Title: Amuc_1507 Malonyl CoA-acyl carrier protein transacylase in Akkermansia muciniphila

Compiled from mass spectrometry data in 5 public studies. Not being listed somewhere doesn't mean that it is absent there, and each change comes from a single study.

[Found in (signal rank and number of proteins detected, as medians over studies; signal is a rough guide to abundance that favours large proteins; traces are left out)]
- cultured cells [no. 140 of 710 (3 studies, 75 to 210)]
- feces (Mus musculus with Bacteroides caecimuris with Akkermansia muciniphila) [no. 1600 of 3900 (1 study)]

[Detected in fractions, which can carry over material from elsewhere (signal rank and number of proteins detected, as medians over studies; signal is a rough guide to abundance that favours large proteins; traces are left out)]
- cultured cells, EV-free supernatant [no. 58 of 1000 (1 study)]
- cultured cells, extracellular vesicles [no. 320 of 1200 (1 study)]

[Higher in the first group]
- added Akkermansia muciniphila vs Bacteroides caecimuris alone, in control mice [feces of gnotobiotic mice colonized with Bacteroides caecimuris]: quantified only in wild type, +Akkermansia (n=6)
- added Akkermansia muciniphila vs Bacteroides caecimuris alone, in Hsp60-deleted mice [feces of gnotobiotic mice colonized with Bacteroides caecimuris]: quantified only in Hsp60 deletion, +Akkermansia (n=6)

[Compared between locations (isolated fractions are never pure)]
- extracellular vesicles vs EV-free supernatant [secreted fractions of Akkermansia muciniphila culture medium]: 8.9-fold lower (n=3)